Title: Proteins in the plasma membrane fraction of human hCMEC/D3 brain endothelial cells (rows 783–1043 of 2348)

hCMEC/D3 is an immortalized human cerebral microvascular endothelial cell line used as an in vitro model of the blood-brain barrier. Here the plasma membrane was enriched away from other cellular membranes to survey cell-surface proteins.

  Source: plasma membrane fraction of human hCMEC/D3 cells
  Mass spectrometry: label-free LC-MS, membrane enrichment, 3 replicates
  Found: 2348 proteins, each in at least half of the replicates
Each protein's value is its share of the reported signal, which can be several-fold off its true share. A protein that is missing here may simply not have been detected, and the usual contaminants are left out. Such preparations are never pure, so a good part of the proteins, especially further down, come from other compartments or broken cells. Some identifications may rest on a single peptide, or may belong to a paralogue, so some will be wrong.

  PPP1R18 – Phostensin: 150 ppm, known location: cytoplasm and cytoskeleton
  P4HA1 – Prolyl 4-hydroxylase subunit alpha-1: 150 ppm, known location: endoplasmic reticulum
  LAP3 – Cytosol aminopeptidase: 150 ppm, known location: cytoplasm
  HNRNPD – Heterogeneous nuclear ribonucleoprotein D0: 150 ppm, known location: nucleus and cytoplasm
  LYN – Tyrosine-protein kinase Lyn: 150 ppm, known location: cell membrane and nucleus
  DNAJC11 – DnaJ homolog subfamily C member 11: 150 ppm, known location: mitochondrion
  TRPV2 – Transient receptor potential cation channel subfamily V member 2: 150 ppm, known location: cell membrane and cytoplasm
  PSMA7 – Proteasome subunit alpha type-7: 150 ppm, known location: cytoplasm and nucleus
  CYBRD1 – Plasma membrane ascorbate-dependent reductase CYBRD1: 150 ppm, known location: cell membrane and apical cell membrane
  PYCR1 – Pyrroline-5-carboxylate reductase 1, mitochondrial: 150 ppm, known location: mitochondrion
  ATP2B4 – Plasma membrane calcium-transporting ATPase 4: 150 ppm, known location: cell membrane and cell projection
  ALDH9A1 – 4-trimethylaminobutyraldehyde dehydrogenase: 150 ppm, known location: cytoplasm and cytosol
  GOLT1B – Vesicle transport protein GOT1B: 150 ppm, known location: Golgi
  LAMC1 – Laminin subunit gamma-1: 150 ppm, known location: secreted and extracellular space
  LIN7C – Protein lin-7 homolog C: 150 ppm, known location: cell membrane and basolateral cell membrane
  CUTA – Protein CutA: 150 ppm
  TJP1 – Tight junction protein 1: 150 ppm, known location: cell membrane and cell junction
  NDUFB10 – NADH dehydrogenase [ubiquinone] 1 beta subcomplex subunit 10: 150 ppm, known location: mitochondrion
  MYLK – Myosin light chain kinase, smooth muscle: 150 ppm, known location: cytoplasm and cell projection
  TFAM – Transcription factor A, mitochondrial: 150 ppm, known location: mitochondrion
  PLOD3 – Multifunctional procollagen lysine hydroxylase and glycosyltransferase LH3: 150 ppm, known location: rough endoplasmic reticulum and endoplasmic reticulum
  RPL35 – Large ribosomal subunit protein uL29: 150 ppm, known location: cytoplasm
  KHSRP – Far upstream element-binding protein 2: 150 ppm, known location: nucleus and cytoplasm
  CYSTM1 – Cysteine-rich and transmembrane domain-containing protein 1: 150 ppm, known location: membrane
  GET3 – ATPase GET3: 150 ppm, known location: cytoplasm and endoplasmic reticulum
  RPL24 – Large ribosomal subunit protein eL24: 150 ppm, known location: cytoplasm
  MPDU1 – Mannose-P-dolichol utilization defect 1 protein: 140 ppm, known location: membrane
  HMOX2 – Heme oxygenase 2: 140 ppm, known location: microsome membrane and endoplasmic reticulum
  PTRH2 – Peptidyl-tRNA hydrolase 2, mitochondrial: 140 ppm, known location: mitochondrion
  COL8A1 – Collagen alpha-1(VIII) chain: 140 ppm, known location: secreted and extracellular space
  YARS2 – Tyrosine--tRNA ligase, mitochondrial: 140 ppm, known location: mitochondrion
  RPL29 – Large ribosomal subunit protein eL29: 140 ppm, known location: cytoplasm
  CDH13 – Cadherin-13: 140 ppm, known location: cell membrane and cytoplasm
  CYC1 – Cytochrome c1, heme protein, mitochondrial: 140 ppm, known location: mitochondrion
  NHERF1 – Na(+)/H(+) exchange regulatory cofactor NHE-RF1: 140 ppm, known location: cytoplasm and apical cell membrane
  SLC38A2 – Sodium-coupled neutral amino acid symporter 2: 140 ppm, known location: cell membrane
  FASN – Fatty acid synthase: 140 ppm, known location: cytoplasm and melanosome
  LMNA – Prelamin-A/C: 140 ppm, known location: nucleus and nucleoplasm
  PARK7 – Parkinson disease protein 7: 140 ppm, known location: cell membrane and cytoplasm
  RPL10 – Large ribosomal subunit protein uL16: 140 ppm, known location: cytoplasm
  HADH – Hydroxyacyl-coenzyme A dehydrogenase, mitochondrial: 140 ppm, known location: mitochondrion
  CNTNAP1 – Contactin-associated protein 1: 140 ppm, known location: membrane and cell junction
  RPS26 – Small ribosomal subunit protein eS26: 140 ppm, known location: cytoplasm and cytosol
  TACO1 – Translational activator of cytochrome c oxidase 1: 140 ppm, known location: mitochondrion
  VKORC1L1 – Vitamin K epoxide reductase complex subunit 1-like protein 1: 140 ppm, known location: endoplasmic reticulum
  DHCR7 – 7-dehydrocholesterol reductase: 140 ppm, known location: endoplasmic reticulum
  IDH3G – Isocitrate dehydrogenase [NAD] subunit gamma, mitochondrial: 140 ppm, known location: mitochondrion
  RAB1B – Ras-related protein Rab-1B: 140 ppm, known location: cytoplasm and membrane
  HMGB1 – High mobility group protein B1: 140 ppm, known location: nucleus and chromosome
  NDUFAB1 – Acyl carrier protein, mitochondrial: 140 ppm, known location: mitochondrion
  RPS19 – Small ribosomal subunit protein eS19: 140 ppm, known location: cytoplasm and nucleus
  ALDH1B1 – Aldehyde dehydrogenase X, mitochondrial: 140 ppm, known location: mitochondrion
  BCL2L13 – Bcl-2-like protein 13: 140 ppm, known location: mitochondrion and nucleus
  NCLN – BOS complex subunit NCLN: 140 ppm, known location: endoplasmic reticulum
  PMPCA – Mitochondrial-processing peptidase subunit alpha: 140 ppm, known location: mitochondrion
  RARS1 – Arginine--tRNA ligase, cytoplasmic: 140 ppm, known location: cytoplasm and cytosol
  P4HA2 – Prolyl 4-hydroxylase subunit alpha-2: 140 ppm, known location: endoplasmic reticulum
  AARS1 – Alanine--tRNA ligase, cytoplasmic: 140 ppm, known location: cytoplasm and nucleus
  SPTLC1 – Serine palmitoyltransferase 1: 140 ppm, known location: endoplasmic reticulum
  RAB5A – Ras-related protein Rab-5A: 140 ppm, known location: cell membrane and early endosome membrane
  CAV2 – Caveolin-2: 140 ppm, known location: nucleus and cytoplasm
  ILF3 – Interleukin enhancer-binding factor 3: 140 ppm, known location: nucleus and nucleolus
  ETF1 – Eukaryotic peptide chain release factor subunit 1: 140 ppm, known location: cytoplasm
  CYP51A1 – Lanosterol 14-alpha demethylase: 140 ppm, known location: endoplasmic reticulum and microsome membrane
  NUMB – Protein numb homolog: 140 ppm, known location: cell membrane and endosome membrane
  ILF2 – Interleukin enhancer-binding factor 2: 140 ppm, known location: nucleus and nucleolus
  ACTR1A – Alpha-centractin: 140 ppm, known location: cytoplasm and cytoskeleton
  RNH1 – Ribonuclease inhibitor: 140 ppm, known location: cytoplasm and nucleus
  TXNRD1 – Thioredoxin reductase 1, cytoplasmic: 140 ppm, known location: cytoplasm and nucleus
  RPS14 – Small ribosomal subunit protein uS11: 130 ppm, known location: cytoplasm and nucleus
  PGAM1 – Phosphoglycerate mutase 1: 130 ppm
  PLXND1 – Plexin-D1: 130 ppm, known location: cell membrane and cell projection
  TIMM9 – Mitochondrial import inner membrane translocase subunit Tim9: 130 ppm, known location: mitochondrion
  DHRS7 – Dehydrogenase/reductase SDR family member 7: 130 ppm, known location: endoplasmic reticulum
  GPX1 – Glutathione peroxidase 1: 130 ppm, known location: cytoplasm and mitochondrion
  PSMA6 – Proteasome subunit alpha type-6: 130 ppm, known location: cytoplasm and nucleus
  SLC39A14 – Metal cation symporter ZIP14: 130 ppm, known location: cell membrane and apical cell membrane
  RPS24 – Small ribosomal subunit protein eS24: 130 ppm, known location: cytoplasm and nucleus
  ERBIN – Erbin: 130 ppm, known location: cell junction and hemidesmosome
  SYNCRIP – Heterogeneous nuclear ribonucleoprotein Q: 130 ppm, known location: cytoplasm and microsome
  PCYOX1 – Prenylcysteine oxidase 1: 130 ppm, known location: lysosome
  COPB1 – Coatomer subunit beta: 130 ppm, known location: cytoplasm and Golgi
  BANF1 – Barrier-to-autointegration factor: 130 ppm, known location: nucleus and chromosome
  RPL28 – Large ribosomal subunit protein eL28: 130 ppm, known location: cytoplasm
  PBXIP1 – Pre-B-cell leukemia transcription factor-interacting protein 1: 130 ppm, known location: cytoplasm and cytoskeleton
  SLC7A5 – Large neutral amino acids transporter small subunit 1: 130 ppm, known location: apical cell membrane and cell membrane
  RAB5B – Ras-related protein Rab-5B: 130 ppm, known location: cell membrane and early endosome membrane
  PABPC1 – Polyadenylate-binding protein 1: 130 ppm, known location: cytoplasm and stress granule
  VPS45 – Vacuolar protein sorting-associated protein 45: 130 ppm, known location: Golgi and endosome membrane
  GLRX5 – Glutaredoxin-related protein 5, mitochondrial: 130 ppm, known location: mitochondrion
  AGTRAP – Type-1 angiotensin II receptor-associated protein: 130 ppm, known location: endoplasmic reticulum and Golgi
  ATP6AP2 – Renin receptor: 130 ppm
  PSMA3 – Proteasome subunit alpha type-3: 130 ppm, known location: cytoplasm and nucleus
  MCCC2 – Methylcrotonoyl-CoA carboxylase beta chain, mitochondrial: 130 ppm, known location: mitochondrion
  UFL1 – E3 UFM1-protein ligase 1: 130 ppm, known location: endoplasmic reticulum and cytoplasm
  PALS2 – Protein PALS2: 130 ppm, known location: membrane
  CHMP4B – Charged multivesicular body protein 4b: 130 ppm, known location: cytoplasm and cytosol
  POR – NADPH--cytochrome P450 reductase: 130 ppm, known location: endoplasmic reticulum
  RRAGC – Ras-related GTP-binding protein C: 130 ppm, known location: cytoplasm and nucleus
  CFL2 – Cofilin-2: 130 ppm, known location: nucleus and cytoplasm
  SLC25A22 – Mitochondrial glutamate carrier 1: 130 ppm, known location: mitochondrion
  FEN1 – Flap endonuclease 1: 130 ppm, known location: nucleus and nucleolus
  SSR3 – Translocon-associated protein subunit gamma: 130 ppm, known location: endoplasmic reticulum
  PGD – 6-phosphogluconate dehydrogenase, decarboxylating: 130 ppm, known location: cytoplasm
  ATP6V1D – V-type proton ATPase subunit D: 130 ppm, known location: membrane and cytoplasmic vesicle
  MICOS13 – MICOS complex subunit MIC13: 120 ppm, known location: mitochondrion
  TMEM214 – Transmembrane protein 214: 120 ppm, known location: endoplasmic reticulum
  NDUFA6 – NADH dehydrogenase [ubiquinone] 1 alpha subcomplex subunit 6: 120 ppm, known location: mitochondrion
  ARHGDIA – Rho GDP-dissociation inhibitor 1: 120 ppm, known location: cytoplasm
  MPZL1 – Myelin protein zero-like protein 1: 120 ppm, known location: membrane
  CNN2 – Calponin-2: 120 ppm
  SPCS1 – Signal peptidase complex subunit 1: 120 ppm, known location: endoplasmic reticulum
  TMEM205 – Transmembrane protein 205: 120 ppm, known location: membrane
  BAG2 – BAG family molecular chaperone regulator 2: 120 ppm
  ZYX – Zyxin: 120 ppm, known location: cytoplasm and cytoskeleton
  PI4KA – Phosphatidylinositol 4-kinase alpha: 120 ppm, known location: cytoplasm and cell membrane
  MFSD1 – Lysosomal dipeptide transporter MFSD1: 120 ppm, known location: lysosome
  GGH – Gamma-glutamyl hydrolase: 120 ppm, known location: secreted and extracellular space
  MRPL11 – Large ribosomal subunit protein uL11m: 120 ppm, known location: mitochondrion
  PSMB2 – Proteasome subunit beta type-2: 120 ppm, known location: cytoplasm and nucleus
  PSMA4 – Proteasome subunit alpha type-4: 120 ppm, known location: cytoplasm and nucleus
  ICAM2 – Intercellular adhesion molecule 2: 120 ppm, known location: membrane and cell projection
  DAG1 – Dystroglycan 1: 120 ppm, known location: secreted and extracellular space
  TXNDC12 – Thioredoxin domain-containing protein 12: 120 ppm, known location: endoplasmic reticulum
  EFR3A – Protein EFR3 homolog A: 120 ppm, known location: cell membrane and cytoplasm
  CCDC47 – PAT complex subunit CCDC47: 120 ppm, known location: endoplasmic reticulum and rough endoplasmic reticulum membrane
  ATP5PF – ATP synthase peripheral stalk subunit F6, mitochondrial: 120 ppm, known location: mitochondrion
  UQCRH – Cytochrome b-c1 complex subunit 6, mitochondrial: 120 ppm, known location: mitochondrion
  FERMT3 – Fermitin family homolog 3: 120 ppm, known location: cell projection and podosome
  BST2 – Bone marrow stromal antigen 2: 120 ppm, known location: Golgi and cell membrane
  PSME2 – Proteasome activator complex subunit 2: 120 ppm
  MX1 – Interferon-induced GTP-binding protein Mx1: 120 ppm, known location: cytoplasm and endoplasmic reticulum
  GSTO1 – Glutathione S-transferase omega-1: 120 ppm, known location: cytoplasm and cytosol
  GIPC1 – PDZ domain-containing protein GIPC1: 120 ppm, known location: cytoplasm and membrane
  SDHB – Succinate dehydrogenase [ubiquinone] iron-sulfur subunit, mitochondrial: 120 ppm, known location: mitochondrion
  SLC9A1 – Sodium/hydrogen exchanger 1: 120 ppm, known location: cell membrane and basolateral cell membrane
  ACOT1 – Acyl-coenzyme A thioesterase 1: 120 ppm, known location: cytoplasm and cytosol
  NIPSNAP1 – Protein NipSnap homolog 1: 120 ppm, known location: mitochondrion
  CRAT – Carnitine O-acetyltransferase: 120 ppm, known location: endoplasmic reticulum and peroxisome
  DHRS4 – Dehydrogenase/reductase SDR family member 4: 120 ppm, known location: peroxisome and nucleus
  CD46 – Membrane cofactor protein: 120 ppm, known location: cytoplasmic vesicle and secretory vesicle
  ALG5 – Dolichyl-phosphate beta-glucosyltransferase: 120 ppm, known location: endoplasmic reticulum
  PEBP1 – Phosphatidylethanolamine-binding protein 1: 120 ppm, known location: cytoplasm
  STX4 – Syntaxin-4: 120 ppm, known location: cell membrane and cell projection
  PAICS – Bifunctional phosphoribosylaminoimidazole carboxylase/phosphoribosylaminoimidazole succinocarboxamide synthetase: 120 ppm
  PLD3 – 5'-3' exonuclease PLD3: 120 ppm, known location: endoplasmic reticulum and lysosome
  N/A – 40S ribosomal protein S15a: 120 ppm
  RHOA – Transforming protein RhoA: 120 ppm, known location: cell membrane and cytoplasm
  TRMT10C – tRNA methyltransferase 10 homolog C: 120 ppm, known location: mitochondrion
  CMC1 – COX assembly mitochondrial protein homolog: 110 ppm, known location: mitochondrion
  PON2 – Serum paraoxonase/arylesterase 2: 110 ppm, known location: membrane
  CYCS – Cytochrome c: 110 ppm, known location: mitochondrion
  EMC2 – ER membrane protein complex subunit 2: 110 ppm, known location: endoplasmic reticulum
  HEXA – Beta-hexosaminidase subunit alpha: 110 ppm, known location: lysosome
  RPL34 – Large ribosomal subunit protein eL34: 110 ppm, known location: cytoplasm and cytosol
  HSDL1 – Inactive hydroxysteroid dehydrogenase-like protein 1: 110 ppm, known location: mitochondrion
  ADPGK – ADP-dependent glucokinase: 110 ppm, known location: secreted
  RPL21 – Large ribosomal subunit protein eL21: 110 ppm, known location: cytoplasm and cytosol
  PEX11B – Peroxisomal membrane protein 11B: 110 ppm, known location: peroxisome
  RANBP1 – Ran-specific GTPase-activating protein: 110 ppm
  PRNP – Major prion protein: 110 ppm, known location: cell membrane and Golgi
  PDPR – Pyruvate dehydrogenase phosphatase regulatory subunit, mitochondrial: 110 ppm, known location: mitochondrion
  MTHFD1L – Monofunctional C1-tetrahydrofolate synthase, mitochondrial: 110 ppm, known location: mitochondrion
  SLC12A9 – Solute carrier family 12 member 9: 110 ppm, known location: cell membrane and lysosome
  ACOT7 – Cytosolic acyl coenzyme A thioester hydrolase: 110 ppm, known location: cytoplasm and cytosol
  DARS2 – Aspartate--tRNA ligase, mitochondrial: 110 ppm, known location: mitochondrion
  MMUT – Methylmalonyl-CoA mutase, mitochondrial: 110 ppm, known location: mitochondrion and cytoplasm
  MTHFD1 – C-1-tetrahydrofolate synthase, cytoplasmic: 110 ppm, known location: cytoplasm
  RMDN1 – Regulator of microtubule dynamics protein 1: 110 ppm, known location: cytoplasm and cytoskeleton
  RPS28 – Small ribosomal subunit protein eS28: 110 ppm, known location: cytoplasm and cytosol
  PPT1 – Palmitoyl-protein thioesterase 1: 110 ppm, known location: lysosome and secreted
  APEX1 – DNA repair nuclease/redox regulator APEX1: 110 ppm, known location: nucleus and nucleolus
  PCBP1 – Poly(rC)-binding protein 1: 110 ppm, known location: nucleus and cytoplasm
  SPPL2A – Signal peptide peptidase-like 2A: 110 ppm, known location: late endosome membrane and lysosome
  GRPEL1 – GrpE protein homolog 1, mitochondrial: 110 ppm, known location: mitochondrion
  CD55 – Complement decay-accelerating factor: 110 ppm, known location: cell membrane and secreted
  MCFD2 – Multiple coagulation factor deficiency protein 2: 110 ppm, known location: endoplasmic reticulum and Golgi
  TMEM87A – Transmembrane protein 87A: 110 ppm, known location: cell membrane and Golgi
  MRPL19 – Large ribosomal subunit protein bL19m: 110 ppm, known location: mitochondrion
  CPNE1 – Copine-1: 110 ppm, known location: nucleus and cytoplasm
  RER1 – Protein RER1: 110 ppm, known location: Golgi
  PMPCB – Mitochondrial-processing peptidase subunit beta: 110 ppm, known location: mitochondrion
  PYCR2 – Pyrroline-5-carboxylate reductase 2: 110 ppm, known location: cytoplasm and mitochondrion
  MRPL4 – Large ribosomal subunit protein uL4m: 110 ppm, known location: mitochondrion
  GOLGA7 – Golgin subfamily A member 7: 110 ppm, known location: Golgi
  SLC30A1 – Proton-coupled zinc antiporter SLC30A1: 110 ppm, known location: cell membrane and basolateral cell membrane
  ACADM – Medium-chain specific acyl-CoA dehydrogenase, mitochondrial: 110 ppm, known location: mitochondrion
  MRPL39 – Large ribosomal subunit protein mL39: 110 ppm, known location: mitochondrion
  EIF4H – Eukaryotic translation initiation factor 4H: 110 ppm, known location: cytoplasm and perinuclear region
  NDUFS7 – NADH dehydrogenase [ubiquinone] iron-sulfur protein 7, mitochondrial: 110 ppm, known location: mitochondrion
  EBP – 3-beta-hydroxysteroid-Delta(8),Delta(7)-isomerase: 110 ppm, known location: endoplasmic reticulum and nucleus
  MCM3 – DNA replication licensing factor MCM3: 110 ppm, known location: nucleus and chromosome
  SYNJ2BP-COX16 – SYNJ2BP-COX16 readthrough: 110 ppm
  IFI16 – Gamma-interferon-inducible protein 16: 110 ppm, known location: nucleus and cytoplasm
  LRRC8C – Volume-regulated anion channel subunit LRRC8C: 110 ppm, known location: cell membrane and endoplasmic reticulum
  CD274 – Programmed cell death 1 ligand 1: 110 ppm, known location: cell membrane and early endosome membrane
  OSBPL8 – Oxysterol-binding protein-related protein 8: 110 ppm, known location: endoplasmic reticulum and nucleus
  MFSD12 – Major facilitator superfamily domain-containing protein 12: 110 ppm, known location: melanosome membrane and lysosome
  NDUFS4 – NADH dehydrogenase [ubiquinone] iron-sulfur protein 4, mitochondrial: 110 ppm, known location: mitochondrion
  PLOD1 – Procollagen-lysine,2-oxoglutarate 5-dioxygenase 1: 110 ppm, known location: rough endoplasmic reticulum membrane
  RMDN3 – Regulator of microtubule dynamics protein 3: 110 ppm, known location: mitochondrion and cytoplasm
  SPCS2 – Signal peptidase complex subunit 2: 110 ppm, known location: endoplasmic reticulum
  P3H1 – Prolyl 3-hydroxylase 1: 110 ppm, known location: endoplasmic reticulum and secreted
  PLD1 – Phospholipase D1: 110 ppm, known location: cytoplasm and perinuclear region
  YARS1 – Tyrosine--tRNA ligase, cytoplasmic: 100 ppm, known location: cytoplasm and nucleus
  H1-10 – Histone H1.10: 100 ppm, known location: nucleus and chromosome
  EEF1B2 – Elongation factor 1-beta: 100 ppm
  FARSB – Phenylalanine--tRNA ligase beta subunit: 100 ppm, known location: cytoplasm
  MARS1 – Methionine--tRNA ligase, cytoplasmic: 100 ppm, known location: cytoplasm and cytosol
  ACSF2 – Medium-chain acyl-CoA ligase ACSF2, mitochondrial: 100 ppm, known location: mitochondrion
  HNRNPU – Heterogeneous nuclear ribonucleoprotein U: 100 ppm, known location: nucleus and chromosome
  BPNT2 – Golgi-resident adenosine 3',5'-bisphosphate 3'-phosphatase: 100 ppm, known location: Golgi
  MTX2 – Metaxin-2: 100 ppm, known location: mitochondrion
  SGPL1 – Sphingosine-1-phosphate lyase 1: 100 ppm, known location: endoplasmic reticulum
  HSPG2 – Basement membrane-specific heparan sulfate proteoglycan core protein: 100 ppm, known location: secreted and extracellular space
  KDSR – 3-ketodihydrosphingosine reductase: 100 ppm, known location: endoplasmic reticulum
  ABCC4 – ATP-binding cassette sub-family C member 4: 100 ppm, known location: basolateral cell membrane and apical cell membrane
  UCHL1 – Ubiquitin carboxyl-terminal hydrolase isozyme L1: 100 ppm, known location: cytoplasm and endoplasmic reticulum
  NDUFS8 – NADH dehydrogenase [ubiquinone] iron-sulfur protein 8, mitochondrial: 100 ppm, known location: mitochondrion
  THBS1 – Thrombospondin-1: 100 ppm, known location: secreted and cell surface
  COX20 – Cytochrome c oxidase assembly protein COX20, mitochondrial: 100 ppm, known location: mitochondrion
  RCN2 – Reticulocalbin-2: 99 ppm, known location: endoplasmic reticulum
  TMBIM1 – Protein lifeguard 3: 99 ppm, known location: membrane and lysosome
  PPFIBP1 – Liprin-beta-1: 99 ppm, known location: cytoplasm and cell cortex
  TIMM13 – Mitochondrial import inner membrane translocase subunit Tim13: 99 ppm, known location: mitochondrion
  CPOX – Oxygen-dependent coproporphyrinogen-III oxidase, mitochondrial: 99 ppm, known location: mitochondrion
  DDX1 – ATP-dependent RNA helicase DDX1: 99 ppm, known location: nucleus and cytoplasm
  SCCPDH – Saccharopine dehydrogenase-like oxidoreductase: 99 ppm
  BCAT2 – Branched-chain-amino-acid aminotransferase, mitochondrial: 99 ppm, known location: mitochondrion
  SEC61G – Protein transport protein Sec61 subunit gamma: 98 ppm, known location: endoplasmic reticulum
  TMED5 – Transmembrane emp24 domain-containing protein 5: 98 ppm, known location: endoplasmic reticulum and Golgi
  STIM1 – Stromal interaction molecule 1: 97 ppm, known location: cell membrane and endoplasmic reticulum
  TAP2 – Antigen peptide transporter 2: 97 ppm, known location: endoplasmic reticulum
  DDAH2 – Putative hydrolase DDAH2: 96 ppm, known location: cytoplasm and mitochondrion
  BAIAP2 – BAR/IMD domain-containing adapter protein 2: 96 ppm, known location: cytoplasm and membrane
  PSMD2 – 26S proteasome non-ATPase regulatory subunit 2: 96 ppm
  EMP3 – Epithelial membrane protein 3: 96 ppm, known location: membrane
  FAM162A – Protein FAM162A: 96 ppm, known location: mitochondrion
  TSN – Translin: 96 ppm, known location: cytoplasm and nucleus
  PDLIM4 – PDZ and LIM domain protein 4: 95 ppm, known location: cytoplasm and cytoskeleton
  NDUFA2 – NADH dehydrogenase [ubiquinone] 1 alpha subcomplex subunit 2: 95 ppm, known location: mitochondrion
  SLC25A4 – ADP/ATP translocase 1: 95 ppm, known location: mitochondrion and membrane
  ERAP2 – Endoplasmic reticulum aminopeptidase 2: 95 ppm, known location: endoplasmic reticulum
  SOAT1 – Sterol O-acyltransferase 1: 95 ppm, known location: endoplasmic reticulum
  NDUFB4 – NADH dehydrogenase [ubiquinone] 1 beta subcomplex subunit 4: 95 ppm, known location: mitochondrion
  STX5 – Syntaxin-5: 94 ppm, known location: endoplasmic reticulum and Golgi
  SLC44A1 – Choline transporter-like protein 1: 94 ppm, known location: cell membrane and mitochondrion
  SCAMP1 – Secretory carrier-associated membrane protein 1: 94 ppm, known location: Golgi and recycling endosome membrane
  MRPL46 – Large ribosomal subunit protein mL46: 94 ppm, known location: mitochondrion
  NEXN – Nexilin: 93 ppm, known location: cytoplasm and cytoskeleton
  HNRNPH1 – Heterogeneous nuclear ribonucleoprotein H: 93 ppm, known location: nucleus and nucleoplasm
  PGAM5 – Serine/threonine-protein phosphatase PGAM5, mitochondrial: 93 ppm, known location: mitochondrion
  NME1 – Nucleoside diphosphate kinase A: 93 ppm, known location: cytoplasm and nucleus
  DNM2 – Dynamin-2: 93 ppm, known location: cytoplasm and cytoskeleton
  NAMPT – Nicotinamide phosphoribosyltransferase: 92 ppm, known location: nucleus and cytoplasm
  MRPS22 – Small ribosomal subunit protein mS22: 91 ppm, known location: mitochondrion
  PARP1 – Poly [ADP-ribose] polymerase 1: 91 ppm, known location: chromosome and nucleus
  GPX4 – Phospholipid hydroperoxide glutathione peroxidase GPX4: 91 ppm, known location: mitochondrion and cytoplasm
  NAPG – Gamma-soluble NSF attachment protein: 90 ppm, known location: membrane and Golgi
  NDUFS5 – NADH dehydrogenase [ubiquinone] iron-sulfur protein 5: 90 ppm, known location: mitochondrion
  SRPRA – Signal recognition particle receptor subunit alpha: 90 ppm, known location: endoplasmic reticulum